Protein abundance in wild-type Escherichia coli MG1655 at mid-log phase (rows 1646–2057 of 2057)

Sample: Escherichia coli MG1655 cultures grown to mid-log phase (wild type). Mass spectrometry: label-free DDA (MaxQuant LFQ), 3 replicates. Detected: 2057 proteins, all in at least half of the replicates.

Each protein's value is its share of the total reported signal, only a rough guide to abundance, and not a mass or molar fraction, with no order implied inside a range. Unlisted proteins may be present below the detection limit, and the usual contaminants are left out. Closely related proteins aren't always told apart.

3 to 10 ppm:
acrR
agaR
amiD
anmK
aroM
artM
ascG
astA
astD
bcr
btsR
btuF
cadC
cedA
chiA
coaE
cpxP
cspD
csrD
cstA
cueR
cvpA
cycA
cynR
cysD
cysN
cysZ
cytR
dam
dctA
dcuR
dedA
deoR
dgcI
dgcJ
dgcP
dgcQ
dgkA
dinG
dinJ
dnaQ
dpiA
dppD
ebgR
elyC
emrD
entA
entF
eutC
exoX
fadI
fepC
fetA
fhuB
fhuD
flk
frdB
frlR
ftsW
fucR
fumD
fxsA
galR
gatD
gcvH
gcvR
ggaR
gldA
glgB
glpE
glpG
glpT
glrR
gltS
gluQ
greB
gsiB
hemA
hemD
hemW
hexR
holA
hpf
hslR
hybD
hypE
iaaA
ilvG
insC6/insC5/insC4/…
insL3/insL2/insL1
kch
kdpB
kdpD
kdpE
lapB
leuA
leuD
lldD
lptC
lpxH
lrhA
lsrB
lsrF
macA
malI
malK
malM
malQ
malY
manY
marR
mcrB
mdlB
mdtA
menI
mepM
metE
mglA
mlc
mltC
moaA
moeB
mraZ
mrr
mtlR
nadD
nagK
nanY
napA
narG
narH
nemR
nlpA
nrdD
nrdE
nrdF
nudL
nuoK
nuoM
ogt
paaX
pabA
pdeL
pdeN
pdxI
pepE
pgpC
pheP
phoQ
pldB
pliG
pmrD
pqqL
priA
priB
prlF
proY
punC
pxpB
qseB
queG
racR
ravA
rbbA
rcsC
recF
recN
recQ
rimJ
rmuC
rpiR
rppH
rsd
rssA
rssB
rstB
rutR
sanA
sdhC
sdiA
sfsA
smrA
sra
srlR
tag
tapT
tatC
tatD
tcyL
tesA
thiM
thiP
thrP
tilS
trmO
tus
tusB
tusC
ubiJ
ubiX
ugpQ
uppP
uspD
waaZ
wecD
xerC
yacL
yaeQ
yafC
yafJ
yafV
yagE
yahJ
yajD
ybgC
ybhK
ybjD
yccX
ychA
ychJ
yciC
yciH
ycjG
ydcI
ydcS
yddE
ydfZ
ydgJ
ydiK
yeaO
yedE
yedI
yefM
yegP
yegU
yejF
yfaA
yfgG
ygaM
ygaV
ygdR
ygeA
ygeR
yhaM
yhbO
yhcN
yhfA
yhhM
yhjG
yihG
yiiQ
yjbB
yjdN
yjjJ
yjjV
ymdB
ymjA
ynaI
ynhG
yoaF
yobD
ypeB
ypfH
yqhA
yqiB
yqjC
yraR
yrdB
yrdD
ytfB
ytfE
zntB

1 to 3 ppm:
agaV
ampD
ampE
ampG
amyA
apaG
bcsE
betA
betT
clcA
cobS
codB
creB
cusR
cusS
cysA
cysH
dgt
digH
dmsD
elaA
epmC
eptB
fadH
fetB
fhuE
fimC
folM
frdC
fsaA
ftsB
fucI
gfcE
gltK
gltP
guaD
gudD
hemF
higA
holC
hypB
ilvA
kdpC
ldcC
lhgD
livJ
livK
marA
mazE
mdlA
mdtB
metB
mliC
modF
nei
nfi
nfrA
norR
nudB
nuoN
phoR
polB
psiF
pspC
pstC
ptrB
puuC
radD
rbsC
recD
recE
rnhA
sbmA
sstT
tam
tcyN
thiC
thiQ
treA
trpC
tusD
ubiA
uhpA
uidR
yacC
yajR
ybaA
ybdF
ycbB
ycfS
yciE
yciF
yciU
yciY
yeaE
yebV
yecN
yfbV
yffR
ygaC
yghU
yheV
yhjD
yidD
ynfE
yodD
yqiA
yqjE
znuC

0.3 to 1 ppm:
ansB
ansP
basS
ccmC
comR
endA
feoC
flhB
gltL
hisP
macB
menH
paaY
perM
plsY
prmC
pstA
sdhD
ybhL
ydeI
yejA
yfeH
yjcE
yneE
ytfH
zntR

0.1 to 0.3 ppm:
actP
basR
dhaR
nupG
ydiS